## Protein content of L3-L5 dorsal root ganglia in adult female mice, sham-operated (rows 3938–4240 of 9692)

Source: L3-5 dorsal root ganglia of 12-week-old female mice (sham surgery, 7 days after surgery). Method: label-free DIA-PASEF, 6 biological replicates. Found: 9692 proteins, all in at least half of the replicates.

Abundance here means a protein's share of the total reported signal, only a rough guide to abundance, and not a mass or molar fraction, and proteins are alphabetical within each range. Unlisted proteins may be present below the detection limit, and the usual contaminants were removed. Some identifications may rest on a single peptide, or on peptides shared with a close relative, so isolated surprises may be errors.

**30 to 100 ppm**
Gene	Name
A2m	Alpha-2-macroglobulin-P
Abca6	ATP-binding cassette sub-family A member 6
Abcb8	Mitochondrial potassium channel ATP-binding subunit
Acad10	Acyl-CoA dehydrogenase family member 10
Acrbp	Acrosin-binding protein
Actr3b	Actin-related protein 3B
Adar	Double-stranded RNA-specific adenosine deaminase
Aida	Axin interactor, dorsalization-associated protein
Akap8l	A-kinase anchor protein 8-like
Akt3	RAC-gamma serine/threonine-protein kinase
Aldh1a2	Retinal dehydrogenase 2
Ambp	Protein AMBP
Amdhd2	N-acetylglucosamine-6-phosphate deacetylase
Arhgef10	Rho guanine nucleotide exchange factor 10
As3mt	Arsenite methyltransferase
Atf1/Creb1	Cyclic AMP-dependent transcription factor ATF-1
Atp6v1f	V-type proton ATPase subunit F
Atp8a2	Phospholipid-transporting ATPase IB
Atrx	Transcriptional regulator ATRX
Bcas3	BCAS3 microtubule associated cell migration factor
Bcl2	Apoptosis regulator Bcl-2
Bcs1l	Mitochondrial chaperone BCS1
Becn1	Beclin-1
Bscl2	Seipin
Ca5b	Carbonic anhydrase 5B, mitochondrial
Capn7	Calpain-7
Casp3	Caspase-3
Cc2d1a	Coiled-coil and C2 domain-containing protein 1A
Ccdc9	Coiled-coil domain-containing protein 9
Ccser2	Serine-rich coiled-coil domain-containing protein 2
Cd2bp2	CD2 antigen cytoplasmic tail-binding protein 2
Chat	Choline O-acetyltransferase
Chchd2	Coiled-coil-helix-coiled-coil-helix domain-containing protein 2
Chkb	Choline/ethanolamine kinase
Chmp1b2	Charged multivesicular body protein 1B2
Clns1a	Methylosome subunit pICln
Clpx	ATP-dependent clpX-like chaperone, mitochondrial
Clstn1	Calsyntenin-1
Cntnap2	Contactin-associated protein-like 2
Coa3	Cytochrome c oxidase assembly factor 3 homolog, mitochondrial
Col6a6	Collagen alpha-6(VI) chain
Colgalt2	Procollagen galactosyltransferase 2
Commd3	COMM domain-containing protein 3
Cox7a2l	
Crlf3	Cytokine receptor-like factor 3
Cryzl2	Quinone oxidoreductase-like protein 2
Ctsh	Pro-cathepsin H
Cuta	Protein CutA
Cwc15	Spliceosome-associated protein CWC15 homolog
Cyp39a1	24-hydroxycholesterol 7-alpha-hydroxylase
Dab2ip	Disabled homolog 2-interacting protein
Dcxr	L-xylulose reductase
Dgkg	Diacylglycerol kinase gamma
Dlgap4	Disks large-associated protein 4
Dock4	Dedicator of cytokinesis protein 4
Dock5	Dedicator of cytokinesis protein 5
Dpyd	Dihydropyrimidine dehydrogenase [NADP(+)]
Efemp2	EGF-containing fibulin-like extracellular matrix protein 2
Elp2	Elongator complex protein 2
Elp4	Elongator complex protein 4
Emilin1	EMILIN-1
Emp2	Epithelial membrane protein 2
Enpep	Glutamyl aminopeptidase
Eogt	EGF domain-specific O-linked N-acetylglucosamine transferase
Epb41l1	Band 4.1-like protein 1
Exog	Nuclease EXOG, mitochondrial
Exosc3	Exosome complex component RRP40
Fads6	Fatty acid desaturase 6
Fam114a1	Protein Noxp20
Fbln1	Fibulin-1
Fcho2	F-BAR domain only protein 2
Fchsd2	F-BAR and double SH3 domains protein 2
Fgf12	Fibroblast growth factor 12
Fgfr1	Fibroblast growth factor receptor 1
Fkbp9	Peptidyl-prolyl cis-trans isomerase FKBP9
Fto	Alpha-ketoglutarate-dependent dioxygenase FTO
Fuca1	Tissue alpha-L-fucosidase
Gale	UDP-glucose 4-epimerase
Galnt14	Polypeptide N-acetylgalactosaminyltransferase 14
Gan	Gigaxonin
Gbp4/Gbp6/Gbp7	Guanylate-binding protein 4
Gca	Grancalcin
Gga2	ADP-ribosylation factor-binding protein GGA2
Gigyf2	GRB10-interacting GYF protein 2
Gmppa	Mannose-1-phosphate guanylyltransferase regulatory subunit alpha
Gorasp1	Golgi reassembly-stacking protein 1
Gramd1b	Protein Aster-B
Gsdmd	Gasdermin-D
Gtf3c4	General transcription factor 3C polypeptide 4
H3c1/H3c2	Histone H3.1
H6pd	GDH/6PGL endoplasmic bifunctional protein
Hcn2	Potassium/sodium hyperpolarization-activated cyclic nucleotide-gated channel 2
Hectd1	E3 ubiquitin-protein ligase HECTD1
Hecw1	E3 ubiquitin-protein ligase HECW1
Hk3	Hexokinase-3
Hspbp1	Hsp70-binding protein 1
Icam2	Intercellular adhesion molecule 2
Igfbp5	Insulin-like growth factor-binding protein 5
Ighm	Immunoglobulin heavy constant mu
Ik	Protein Red
Iqcb1	IQ calmodulin-binding motif-containing protein 1
Irgm1	Immunity-related GTPase family M protein 1
Itgal	Integrin alpha-L
Itgb2	Integrin beta-2
Itgb8	Integrin beta-8
Itm2c	Integral membrane protein 2C
Jcad	Junctional cadherin 5-associated protein
Jph3	Junctophilin-3
Katnb1	Katanin p80 WD40 repeat-containing subunit B1
Kct2	Keratinocyte-associated transmembrane protein 2
Kiaa2013	Uncharacterized protein KIAA2013
Klc4	Kinesin light chain 4
Kyat3	Kynurenine--oxoglutarate transaminase 3
Lama3	Laminin subunit alpha-3
Las1l	Ribosomal biogenesis protein LAS1L
Lemd3	Inner nuclear membrane protein Man1
Limk2	LIM domain kinase 2
Llgl1	Lethal(2) giant larvae protein homolog 1
Lmbrd1	Lysosomal cobalamin transport escort protein LMBD1
Lsm14a	Protein LSM14 homolog A
Lsm6	U6 snRNA-associated Sm-like protein LSm6
Lzts2	Leucine zipper putative tumor suppressor 2
Mad1l1	Mitotic spindle assembly checkpoint protein MAD1
Man1a2	Mannosyl-oligosaccharide 1,2-alpha-mannosidase IB
Man2b1	Lysosomal alpha-mannosidase
Manba	Beta-mannosidase
Maneal	Glycoprotein endo-alpha-1,2-mannosidase-like protein
Maob	Amine oxidase [flavin-containing] B
Map4k5	Mitogen-activated protein kinase kinase kinase kinase 5
Mark2	Serine/threonine-protein kinase MARK2
Memo1	Protein MEMO1
Miga2	Mitoguardin 2
Mms19	MMS19 nucleotide excision repair protein homolog
Mndal	Myeloid cell nuclear differentiation antigen-like protein
Mocs3	Adenylyltransferase and sulfurtransferase MOCS3
Mospd2	Motile sperm domain-containing protein 2
Mrc2	C-type mannose receptor 2
Mrpl10	Large ribosomal subunit protein uL10m
Mrpl15	Large ribosomal subunit protein uL15m
Mrpl2	Large ribosomal subunit protein uL2m
Mrpl21	Large ribosomal subunit protein bL21m
Mrpl22	Large ribosomal subunit protein uL22m
Mrpl24	Large ribosomal subunit protein uL24m
Mrpl45	Large ribosomal subunit protein mL45
Mrpl55	Large ribosomal subunit protein mL55
Mrps16	Small ribosomal subunit protein bS16m
Mrps25	Small ribosomal subunit protein mS25
Mrps30	Large ribosomal subunit protein mL65
Mrps6	Small ribosomal subunit protein bS6m
Mtss1/Mtss2	Protein MTSS 1
Myl9	Myosin regulatory light polypeptide 9
Naa20	N-alpha-acetyltransferase 20
Nat2	Arylamine N-acetyltransferase 2
Nat8l	N-acetylaspartate synthetase
Ndufaf4	NADH dehydrogenase [ubiquinone] 1 alpha subcomplex assembly factor 4
Nemf	Ribosome quality control complex subunit NEMF
Nln	Neurolysin, mitochondrial
Nmral1	NmrA-like family domain-containing protein 1
Nosip	Nitric oxide synthase-interacting protein
Nptx2	Neuronal pentraxin-2
Nt5c2	Cytosolic purine 5'-nucleotidase
Ntmt1	N-terminal Xaa-Pro-Lys N-methyltransferase 1
Nubp1	Cytosolic Fe-S cluster assembly factor NUBP1
Nudt4	Diphosphoinositol polyphosphate phosphohydrolase 2
Nup107	Nuclear pore complex protein Nup107
Ocrl	Inositol polyphosphate 5-phosphatase OCRL
Osbpl6	Oxysterol-binding protein-related protein 6
P2ry12	P2Y purinoceptor 12
P3h1	Prolyl 3-hydroxylase 1
Pacsin3	Protein kinase C and casein kinase II substrate protein 3
Palld	Palladin
Pam	Peptidyl-glycine alpha-amidating monooxygenase
Paqr4	Progestin and adipoQ receptor family member 4
Parl	Presenilin-associated rhomboid-like protein, mitochondrial
Parp4	Protein mono-ADP-ribosyltransferase PARP4
Paxbp1	PAX3- and PAX7-binding protein 1
Pdcd4	Programmed cell death protein 4
Pdlim2	PDZ and LIM domain protein 2
Pdpk1	3-phosphoinositide-dependent protein kinase 1
Pdzd8	PDZ domain-containing protein 8
Pelo	Protein pelota homolog
Pex3	Peroxisomal biogenesis factor 3
Pf4	Platelet factor 4
Phospho1	Phosphoethanolamine/phosphocholine phosphatase
Pithd1	PITH domain-containing protein 1
Pitpnb	Phosphatidylinositol transfer protein beta isoform
Pitpnm1	Membrane-associated phosphatidylinositol transfer protein 1
Plrg1	Pleiotropic regulator 1
Plscr4	Phospholipid scramblase 4
Pmvk	Phosphomevalonate kinase
Pnpo	Pyridoxine-5'-phosphate oxidase
Ppfibp1	Liprin-beta-1
Ppip5k1/Ppip5k2	Inositol hexakisphosphate and diphosphoinositol-pentakisphosphate kinase 1
Ppm1e	Protein phosphatase 1E
Ppm1h	Protein phosphatase 1H
Ppp1r12b	Protein phosphatase 1 regulatory subunit 12B
Ppp1r1c	Protein phosphatase 1 regulatory subunit 1C
Ppp4c	Serine/threonine-protein phosphatase 4 catalytic subunit
Ppp6r1	Serine/threonine-protein phosphatase 6 regulatory subunit 1
Prkdc	DNA-dependent protein kinase catalytic subunit
Procr	Endothelial protein C receptor
Prodh	Proline dehydrogenase 1, mitochondrial
Prpf40a	Pre-mRNA-processing factor 40 homolog A
Prpf4b	
Prrc2b	Protein PRRC2B
Psmg3	Proteasome assembly chaperone 3
Ptprc	Receptor-type tyrosine-protein phosphatase C
Ptpre	Receptor-type tyrosine-protein phosphatase epsilon
Ptprg	Receptor-type tyrosine-protein phosphatase gamma
Ptprj	Receptor-type tyrosine-protein phosphatase eta
Pts	6-pyruvoyl tetrahydrobiopterin synthase
Ralgapa1	Ral GTPase-activating protein subunit alpha-1
Ranbp10	Ran-binding protein 10
Rapgef4	Rap guanine nucleotide exchange factor 4
Rbbp5	Retinoblastoma-binding protein 5
Rbm45	RNA-binding protein 45
Reps2	RalBP1-associated Eps domain-containing protein 2
Rlbp1	Retinaldehyde-binding protein 1
Rnf213	E3 ubiquitin-protein ligase RNF213
Rps19bp1	Active regulator of SIRT1
Saal1	Protein SAAL1
Sars2	Serine--tRNA ligase, mitochondrial
Scn10a/Scn11a/Scn9a	Sodium channel protein type 10 subunit alpha
Scyl2	SCY1-like protein 2
Secisbp2l	Selenocysteine insertion sequence-binding protein 2-like
Selenoo	Protein adenylyltransferase SelO, mitochondrial
Sepsecs	O-phosphoseryl-tRNA(Sec) selenium transferase
Serpini1	Neuroserpin
Sf3b6	Splicing factor 3B subunit 6
Sfrp5	Secreted frizzled-related protein 5
Sipa1l1	Signal-induced proliferation-associated 1-like protein 1
Skt	Sickle tail protein
Slc25a17	Peroxisomal membrane protein PMP34
Slc25a18	Mitochondrial glutamate carrier 2
Slc9a1	Sodium/hydrogen exchanger 1
Smarca4	SWI/SNF-related matrix-associated actin-dependent regulator of chromatin subfamily A member 4
Smarcb1	SWI/SNF-related matrix-associated actin-dependent regulator of chromatin subfamily B member 1
Smpd4	Sphingomyelin phosphodiesterase 4
Sms	Spermine synthase
Snx14	Sorting nexin-14
Snx33	Sorting nexin-33
Sort1	Sortilin
Spg7	Mitochondrial inner membrane m-AAA protease component paraplegin
Spta1	Spectrin alpha chain, erythrocytic 1
Srcin1	SRC kinase signaling inhibitor 1
Stambp	STAM-binding protein
Stat6	Signal transducer and transcription activator 6
Stk3/Stk4	Serine/threonine-protein kinase 3
Strbp	Spermatid perinuclear RNA-binding protein
Stx18	Syntaxin-18
Stx6	Syntaxin-6
Stxbp5	Syntaxin-binding protein 5
Stxbp5l	Syntaxin-binding protein 5-like
Suox	Sulfite oxidase, mitochondrial
Supt4h1a/Supt4h1b	Transcription elongation factor SPT4-A
Sync	Syncoilin
Tacc1	Transforming acidic coiled-coil-containing protein 1
Taok1	Serine/threonine-protein kinase TAO1
Tax1bp1	Tax1-binding protein 1 homolog
Tbc1d10a	TBC1 domain family member 10A
Tbc1d13	TBC1 domain family member 13
Tbc1d22a	TBC1 domain family member 22A
Tbc1d9/Tbc1d9b	TBC1 domain family member 9
Tbcel	Tubulin-specific chaperone cofactor E-like protein
Tdrp	Testis development-related protein
Tecpr1	Tectonin beta-propeller repeat-containing protein 1
Thbd	Thrombomodulin
Thbs1	Thrombospondin-1
Them5	Acyl-coenzyme A thioesterase THEM5
Timm29	Mitochondrial import inner membrane translocase subunit Tim29
Tma7	Translation machinery-associated protein 7
Tmem120a	Transmembrane protein 120A
Tmem192	Transmembrane protein 192
Tmem214	Transmembrane protein 214
Tnip2	TNFAIP3-interacting protein 2
Trabd	TraB domain-containing protein
Trappc5	Trafficking protein particle complex subunit 5
Trim32	E3 ubiquitin-protein ligase TRIM32
Trim56	E3 ubiquitin-protein ligase TRIM56
Tsfm	Elongation factor Ts, mitochondrial
Ttbk1	Tau-tubulin kinase 1
Tubgcp4	Gamma-tubulin complex component 4
Ube2e2/Ube2e3	Ubiquitin-conjugating enzyme E2 E2
Ube2g2	Ubiquitin-conjugating enzyme E2 G2
Ubqln4	Ubiquilin-4
Umps	Uridine 5'-monophosphate synthase
Uqcr11	Cytochrome b-c1 complex subunit 10
Uros	Uroporphyrinogen-III synthase
Usp25	Ubiquitin carboxyl-terminal hydrolase 25
Usp39	Ubiquitin carboxyl-terminal hydrolase 39
Usp8	Ubiquitin carboxyl-terminal hydrolase 8
Vps36	Vacuolar protein-sorting-associated protein 36
Vps39	Vam6/Vps39-like protein
Wdr12	Ribosome biogenesis protein WDR12
Wdr13	WD repeat-containing protein 13
Wdr77	Methylosome protein WDR77
Xpo5	Exportin-5
Xrcc5	X-ray repair cross-complementing protein 5
Xrn2	5'-3' exoribonuclease 2
Ythdc2	3'-5' RNA helicase YTHDC2
Zbtb7a	Zinc finger and BTB domain-containing protein 7A
Znf207	BUB3-interacting and GLEBS motif-containing protein ZNF207
Znf22	Zinc finger protein 22